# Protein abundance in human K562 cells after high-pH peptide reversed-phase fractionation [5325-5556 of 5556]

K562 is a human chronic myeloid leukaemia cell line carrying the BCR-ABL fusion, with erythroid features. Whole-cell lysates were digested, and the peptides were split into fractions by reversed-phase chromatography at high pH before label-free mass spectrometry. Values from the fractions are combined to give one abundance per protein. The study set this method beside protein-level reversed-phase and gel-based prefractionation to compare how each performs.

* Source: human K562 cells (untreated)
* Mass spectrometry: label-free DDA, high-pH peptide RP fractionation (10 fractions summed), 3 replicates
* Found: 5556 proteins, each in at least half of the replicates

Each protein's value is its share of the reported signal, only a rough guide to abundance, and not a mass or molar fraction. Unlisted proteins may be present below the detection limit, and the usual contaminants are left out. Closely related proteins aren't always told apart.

Rank,Gene name,Protein id,Protein name,Share (ppm)
5325,MEIS2,O14770,Homeobox protein Meis2,1.4
5326,PTPRS,Q13332,Receptor-type tyrosine-protein phosphatase S,1.4
5327,PNPLA4,P41247,Patatin-like phospholipase domain-containing protein 4,1.4
5328,ASB6,Q9NWX5,Ankyrin repeat and SOCS box protein 6,1.4
5329,VCAM1,P19320,Vascular cell adhesion protein 1,1.4
5330,NHSL3,Q9P206,NHS-like protein 3,1.4
5331,SPIN2A,Q99865,Spindlin-2A,1.4
5332,E2F6,O75461,Transcription factor E2F6,1.4
5333,MAGEA6,P43360,Melanoma-associated antigen 6,1.4
5334,LRRC8A,Q8IWT6,Volume-regulated anion channel subunit LRRC8A,1.4
5335,PALMD,Q9NP74,Palmdelphin,1.4
5336,CHPF2,Q9P2E5,Chondroitin sulfate glucuronyltransferase,1.4
5337,TPST2,O60704,Protein-tyrosine sulfotransferase 2,1.4
5338,TAGLN3,Q9UI15,Transgelin-3,1.4
5339,RAB8B,Q92930,Ras-related protein Rab-8B,1.4
5340,PWWP2A,Q96N64,PWWP domain-containing protein 2A,1.4
5341,ATN1,P54259,Atrophin-1,1.4
5342,TRIM32,Q13049,E3 ubiquitin-protein ligase TRIM32,1.4
5343,SMAD3,P84022,Mothers against decapentaplegic homolog 3,1.3
5344,PLEKHJ1,Q9NW61,Pleckstrin homology domain-containing family J member 1,1.3
5345,RAI14,Q9P0K7,Ankycorbin,1.3
5346,MTFP1,Q9UDX5,Mitochondrial fission process protein 1,1.3
5347,NFIA,Q12857,Nuclear factor 1 A-type,1.3
5348,POLG,P54098,DNA polymerase subunit gamma-1,1.3
5349,NCBP2AS2,Q69YL0,Protein NCBP2AS2,1.3
5350,SPATS2,Q86XZ4,Spermatogenesis-associated serine-rich protein 2,1.3
5351,UNC119B,A6NIH7,Protein unc-119 homolog B,1.3
5352,CCDC90B,Q9GZT6,"Coiled-coil domain-containing protein 90B, mitochondrial",1.3
5353,TNIP2,Q8NFZ5,TNFAIP3-interacting protein 2,1.3
5354,CPEB4,Q17RY0,Cytoplasmic polyadenylation element-binding protein 4,1.3
5355,CAPN15,O75808,Calpain-15,1.3
5356,VAV1,P15498,Proto-oncogene vav,1.3
5357,CENPK,Q9BS16,Centromere protein K,1.2
5358,FCSK,Q8N0W3,L-fucose kinase,1.2
5359,SHROOM1,Q2M3G4,Protein Shroom1,1.2
5360,DHRS7,Q9Y394,Dehydrogenase/reductase SDR family member 7,1.2
5361,MAPK6,Q16659,Mitogen-activated protein kinase 6,1.2
5362,ID1,P41134,DNA-binding protein inhibitor ID-1,1.2
5363,CEP170P1,Q96L14,Cep170-like protein,1.2
5364,SIK2,Q9H0K1,Serine/threonine-protein kinase SIK2,1.2
5365,RAB8A,P61006,Ras-related protein Rab-8A,1.2
5366,TRDMT1,O14717,tRNA (cytosine(38)-C(5))-methyltransferase,1.2
5367,PIAS4,Q8N2W9,E3 SUMO-protein ligase PIAS4,1.2
5368,ZNF460,Q14592,Zinc finger protein 460,1.2
5369,MFGE8,Q08431,Lactadherin,1.2
5370,CMPK2,Q5EBM0,"UMP-CMP kinase 2, mitochondrial",1.2
5371,PHF8,Q9UPP1,Histone lysine demethylase PHF8,1.2
5372,TRMU,O75648,Mitochondrial tRNA-specific 2-thiouridylase 1,1.2
5373,KIF3B,O15066,Kinesin-like protein KIF3B,1.2
5374,KAT2A,Q92830,Histone acetyltransferase KAT2A,1.2
5375,PTPN7,P35236,Tyrosine-protein phosphatase non-receptor type 7,1.1
5376,HHEX,Q03014,Hematopoietically-expressed homeobox protein HHEX,1.1
5377,MYH3,P11055,Myosin-3,1.1
5378,FOXRED2,Q8IWF2,FAD-dependent oxidoreductase domain-containing protein 2,1.1
5379,RBM47,A0AV96,RNA-binding protein 47,1.1
5380,ETV6,P41212,Transcription factor ETV6,1.1
5381,BCL2L12,Q9HB09,Bcl-2-like protein 12,1.1
5382,CHCHD5,Q9BSY4,Coiled-coil-helix-coiled-coil-helix domain-containing protein 5,1.1
5383,TTN,Q8WZ42,Titin,1.1
5384,KCTD20,Q7Z5Y7,BTB/POZ domain-containing protein KCTD20,1.1
5385,AP5B1,Q2VPB7,AP-5 complex subunit beta-1,1.1
5386,POLR3F,Q9H1D9,DNA-directed RNA polymerase III subunit RPC6,1.1
5387,DDRGK1,Q96HY6,DDRGK domain-containing protein 1,1.1
5388,RASSF5,Q8WWW0,Ras association domain-containing protein 5,1.1
5389,TRPC4AP,Q8TEL6,Short transient receptor potential channel 4-associated protein,1.1
5390,ATG4A,Q8WYN0,Cysteine protease ATG4A,1.1
5391,RFX5,P48382,DNA-binding protein RFX5,1.1
5392,ARRB2,P32121,Beta-arrestin-2,1.1
5393,SRR,Q9GZT4,Serine racemase,1
5394,ODC1,P11926,Ornithine decarboxylase,1
5395,BRD1,O95696,Bromodomain-containing protein 1,1
5396,BCL7A,Q4VC05,B-cell CLL/lymphoma 7 protein family member A,1
5397,CDCA7,Q9BWT1,Cell division cycle-associated protein 7,1
5398,XRCC3,O43542,DNA repair protein XRCC3,1
5399,C17orf75,Q9HAS0,Protein Njmu-R1,1
5400,MAGED1,Q9Y5V3,Melanoma-associated antigen D1,1
5401,NUDT15,Q9NV35,Nucleotide triphosphate diphosphatase NUDT15,1
5402,UHRF2,Q96PU4,E3 ubiquitin-protein ligase UHRF2,1
5403,PABPC3,Q9H361,Polyadenylate-binding protein 3,0.99
5404,NPAT,Q14207,Protein NPAT,0.98
5405,ZNF121,P58317,Zinc finger protein 121,0.98
5406,INPP1,P49441,Inositol polyphosphate 1-phosphatase,0.97
5407,ATP5F1E,P56381,"ATP synthase F(1) complex subunit epsilon, mitochondrial",0.96
5408,YIF1A,O95070,Protein YIF1A,0.95
5409,NAA16,Q6N069,"N-alpha-acetyltransferase 16, NatA auxiliary subunit",0.95
5410,CUEDC2,Q9H467,CUE domain-containing protein 2,0.94
5411,FLYWCH1,Q4VC44,FLYWCH-type zinc finger-containing protein 1,0.93
5412,FBXO44,Q9H4M3,F-box only protein 44,0.93
5413,ZNF593,O00488,Zinc finger protein 593,0.93
5414,ESCO2,Q56NI9,N-acetyltransferase ESCO2,0.92
5415,AP4B1,Q9Y6B7,AP-4 complex subunit beta-1,0.92
5416,SLC35E1,Q96K37,Solute carrier family 35 member E1,0.91
5417,ZBTB21,Q9ULJ3,Zinc finger and BTB domain-containing protein 21,0.91
5418,COX7C,P15954,"Cytochrome c oxidase subunit 7C, mitochondrial",0.91
5419,TUBE1,Q9UJT0,Tubulin epsilon chain,0.91
5420,CBFA2T2,O43439,Protein CBFA2T2,0.91
5421,COQ5,Q5HYK3,"2-methoxy-6-polyprenyl-1,4-benzoquinol methylase, mitochondrial",0.9
5422,DTL,Q9NZJ0,Denticleless protein homolog,0.9
5423,CEP104,O60308,Centrosomal protein of 104 kDa,0.89
5424,PODXL2,Q9NZ53,Podocalyxin-like protein 2,0.89
5425,STRIP2,Q9ULQ0,Striatin-interacting protein 2,0.88
5426,SLC11A2,P49281,Natural resistance-associated macrophage protein 2,0.88
5427,TUT7,Q5VYS8,Terminal uridylyltransferase 7,0.87
5428,HSPA13,P48723,Heat shock 70 kDa protein 13,0.87
5429,ARHGAP45,Q92619,Rho GTPase-activating protein 45,0.86
5430,GSPT2,Q8IYD1,Eukaryotic peptide chain release factor GTP-binding subunit ERF3B,0.86
5431,TTC7B,Q86TV6,Tetratricopeptide repeat protein 7B,0.85
5432,AGAP1,Q9UPQ3,"Arf-GAP with GTPase, ANK repeat and PH domain-containing protein 1",0.84
5433,ZNF655,Q8N720,Zinc finger protein 655,0.82
5434,SULT1A3,P0DMM9,Sulfotransferase 1A3,0.82
5435,ARID4A,P29374,AT-rich interactive domain-containing protein 4A,0.81
5436,PPIP5K1,Q6PFW1,Inositol hexakisphosphate and diphosphoinositol-pentakisphosphate kinase 1,0.8
5437,MAP2K4,P45985,Dual specificity mitogen-activated protein kinase kinase 4,0.8
5438,NF2,P35240,Merlin,0.8
5439,MED13L,Q71F56,Mediator of RNA polymerase II transcription subunit 13-like,0.79
5440,CHD5,Q8TDI0,Chromodomain-helicase-DNA-binding protein 5,0.78
5441,MTMR6,Q9Y217,"Phosphatidylinositol-3,5-bisphosphate 3-phosphatase MTMR6",0.78
5442,ATAD5,Q96QE3,ATPase family AAA domain-containing protein 5,0.77
5443,RBL1,P28749,Retinoblastoma-like protein 1,0.77
5444,DCAF12,Q5T6F0,DDB1- and CUL4-associated factor 12,0.76
5445,CENPN,Q96H22,Centromere protein N,0.76
5446,ATF7,P17544,Cyclic AMP-dependent transcription factor ATF-7,0.74
5447,NUS1,Q96E22,Dehydrodolichyl diphosphate synthase complex subunit NUS1,0.74
5448,NAA30,Q147X3,N-alpha-acetyltransferase 30,0.72
5449,ARHGEF11,O15085,Rho guanine nucleotide exchange factor 11,0.71
5450,ITPR3,Q14573,"Inositol 1,4,5-trisphosphate-gated calcium channel ITPR3",0.7
5451,DHRS13,Q6UX07,Dehydrogenase/reductase SDR family member 13,0.7
5452,NMRAL1,Q9HBL8,NmrA-like family domain-containing protein 1,0.69
5453,NSMAF,Q92636,Protein FAN,0.69
5454,FUOM,A2VDF0,Fucose mutarotase,0.68
5455,SIX4,Q9UIU6,Homeobox protein SIX4,0.68
5456,EXD2,Q9NVH0,Exonuclease 3'-5' domain-containing protein 2,0.67
5457,RAB32,Q13637,Ras-related protein Rab-32,0.65
5458,SLC29A1,Q99808,Equilibrative nucleoside transporter 1,0.65
5459,SMIM8,Q96KF7,Small integral membrane protein 8,0.65
5460,ELP5,Q8TE02,Elongator complex protein 5,0.65
5461,NAGLU,P54802,Alpha-N-acetylglucosaminidase,0.65
5462,COX10,Q12887,"Protoheme IX farnesyltransferase, mitochondrial",0.63
5463,ZNF579,Q8NAF0,Zinc finger protein 579,0.63
5464,PAFAH2,Q99487,"Platelet-activating factor acetylhydrolase 2, cytoplasmic",0.63
5465,UBB,P0CG47,Polyubiquitin-B,0.63
5466,GID4,Q8IVV7,Glucose-induced degradation protein 4 homolog,0.62
5467,FUNDC2,Q9BWH2,FUN14 domain-containing protein 2,0.62
5468,S100PBP,Q96BU1,S100P-binding protein,0.62
5469,CPTP,Q5TA50,Ceramide-1-phosphate transfer protein,0.61
5470,ITPR2,Q14571,"Inositol 1,4,5-trisphosphate-gated calcium channel ITPR2",0.61
5471,LIAS,O43766,"Lipoyl synthase, mitochondrial",0.6
5472,CDK2AP1,O14519,Cyclin-dependent kinase 2-associated protein 1,0.59
5473,ANTKMT,Q9BQD7,Adenine nucleotide translocase lysine N-methyltransferase,0.58
5474,LPIN2,Q92539,Phosphatidate phosphatase LPIN2,0.58
5475,ENGASE,Q8NFI3,Cytosolic endo-beta-N-acetylglucosaminidase,0.58
5476,SKIC2,Q15477,Superkiller complex protein 2,0.57
5477,RC3H2,Q9HBD1,Roquin-2,0.57
5478,TUBB8,Q3ZCM7,Tubulin beta-8 chain,0.57
5479,NR2F6,P10588,Nuclear receptor subfamily 2 group F member 6,0.56
5480,PRMT9,Q6P2P2,Protein arginine N-methyltransferase 9,0.56
5481,ZBED1,O96006,E3 SUMO-protein ligase ZBED1,0.55
5482,GLCCI1,Q86VQ1,Glucocorticoid-induced transcript 1 protein,0.54
5483,CLEC16A,Q2KHT3,Protein CLEC16A,0.54
5484,SLC12A9,Q9BXP2,Solute carrier family 12 member 9,0.53
5485,AP3M2,P53677,AP-3 complex subunit mu-2,0.53
5486,ARVCF,O00192,Splicing regulator ARVCF,0.53
5487,TOP1MT,Q969P6,"DNA topoisomerase I, mitochondrial",0.52
5488,SPECC1,Q5M775,Cytospin-B,0.52
5489,SETD1B,Q9UPS6,Histone-lysine N-methyltransferase SETD1B,0.52
5490,AP5S1,Q9NUS5,AP-5 complex subunit sigma-1,0.52
5491,GSTM3,P21266,Glutathione S-transferase Mu 3,0.51
5492,PIGT,Q969N2,GPI-anchor transamidase component PIGT,0.51
5493,CNK3/IPCEF1,G9CGD6,CNK3/IPCEF1 fusion protein,0.5
5494,TOR2A,Q5JU69,Torsin-2A,0.5
5495,CTNNBIP1,Q9NSA3,Beta-catenin-interacting protein 1,0.47
5496,GIPC3,Q8TF64,PDZ domain-containing protein GIPC3,0.46
5497,HMX3,A6NHT5,Homeobox protein HMX3,0.45
5498,MTM1,Q13496,Myotubularin,0.44
5499,DENND4B,O75064,DENN domain-containing protein 4B,0.43
5500,TAF5L,O75529,TAF5-like RNA polymerase II p300/CBP-associated factor-associated factor 65 kDa subunit 5L,0.43
5501,CSNK1G3,Q9Y6M4,Casein kinase I isoform gamma-3,0.42
5502,VPS72,Q15906,Vacuolar protein sorting-associated protein 72 homolog,0.42
5503,RALGAPA1,Q6GYQ0,Ral GTPase-activating protein subunit alpha-1,0.41
5504,NTHL1,P78549,Endonuclease III-like protein 1,0.41
5505,PXK,Q7Z7A4,PX domain-containing protein kinase-like protein,0.41
5506,CDK17,Q00537,Cyclin-dependent kinase 17,0.4
5507,SLC4A2,P04920,Anion exchange protein 2,0.4
5508,KEL,P23276,Kell blood group glycoprotein,0.4
5509,NACC2,Q96BF6,Nucleus accumbens-associated protein 2,0.4
5510,SLC25A51,Q9H1U9,Mitochondrial nicotinamide adenine dinucleotide transporter SLC25A51,0.39
5511,MED13,Q9UHV7,Mediator of RNA polymerase II transcription subunit 13,0.36
5512,PTAR1,Q7Z6K3,Protein prenyltransferase alpha subunit repeat-containing protein 1,0.34
5513,EXTL2,Q9UBQ6,Exostosin-like 2,0.34
5514,GBA1,P04062,Lysosomal acid glucosylceramidase,0.34
5515,SETX,Q7Z333,Probable helicase senataxin,0.34
5516,GDPGP1,Q6ZNW5,GDP-D-glucose phosphorylase 1,0.33
5517,CFAP418,Q96NL8,Cilia- and flagella-associated protein 418,0.33
5518,MINDY4,Q4G0A6,Probable ubiquitin carboxyl-terminal hydrolase MINDY-4,0.32
5519,PRKACB,P22694,cAMP-dependent protein kinase catalytic subunit beta,0.32
5520,SPPL2A,Q8TCT8,Signal peptide peptidase-like 2A,0.32
5521,MYH14,Q7Z406,Myosin-14,0.32
5522,ARHGAP11A,Q6P4F7,Rho GTPase-activating protein 11A,0.31
5523,DVL3,Q92997,Segment polarity protein dishevelled homolog DVL-3,0.3
5524,THBS1,P07996,Thrombospondin-1,0.3
5525,HPS3,Q969F9,BLOC-2 complex member HPS3,0.29
5526,HDAC4,P56524,Histone deacetylase 4,0.28
5527,PARP14,Q460N5,Protein mono-ADP-ribosyltransferase PARP14,0.28
5528,THTPA,Q9BU02,Thiamine-triphosphatase,0.28
5529,SINHCAF,Q9NP50,SIN3-HDAC complex-associated factor,0.27
5530,AP1G2,O75843,AP-1 complex subunit gamma-like 2,0.27
5531,KIFAP3,Q92845,Kinesin-associated protein 3,0.27
5532,PLEKHG4,Q58EX7,Puratrophin-1,0.26
5533,FNBP1,Q96RU3,Formin-binding protein 1,0.26
5534,ZNF732,B4DXR9,Zinc finger protein 732,0.25
5535,SIAE,Q9HAT2,Sialate O-acetylesterase,0.25
5536,KDM2B,Q8NHM5,Lysine-specific demethylase 2B,0.24
5537,CNNM4,Q6P4Q7,Metal transporter CNNM4,0.24
5538,FAM83H,Q6ZRV2,Protein FAM83H,0.23
5539,BRPF3,Q9ULD4,Bromodomain and PHD finger-containing protein 3,0.23
5540,DOCK6,Q96HP0,Dedicator of cytokinesis protein 6,0.22
5541,DDHD1,Q8NEL9,Phospholipase DDHD1,0.22
5542,CCNE1,P24864,G1/S-specific cyclin-E1,0.22
5543,DMXL2,Q8TDJ6,DmX-like protein 2,0.22
5544,MED26,O95402,Mediator of RNA polymerase II transcription subunit 26,0.21
5545,RPS6KC1,Q96S38,Ribosomal protein S6 kinase delta-1,0.2
5546,KYAT1,Q16773,Kynurenine--oxoglutarate transaminase 1,0.19
5547,FCHO2,Q0JRZ9,F-BAR domain only protein 2,0.19
5548,CDK19,Q9BWU1,Cyclin-dependent kinase 19,0.17
5549,ARHGAP19,Q14CB8,Rho GTPase-activating protein 19,0.13
5550,CHSY1,Q86X52,Chondroitin sulfate synthase 1,0.13
5551,MTFR1,Q15390,Mitochondrial fission regulator 1,0.13
5552,AP3B2,Q13367,AP-3 complex subunit beta-2,0.12
5553,ARMC5,Q96C12,Armadillo repeat-containing protein 5,0.12
5554,RTTN,Q86VV8,Rotatin,0.075
5555,MAST3,O60307,Microtubule-associated serine/threonine-protein kinase 3,0.072
5556,CCDC85B,Q15834,Coiled-coil domain-containing protein 85B,0.07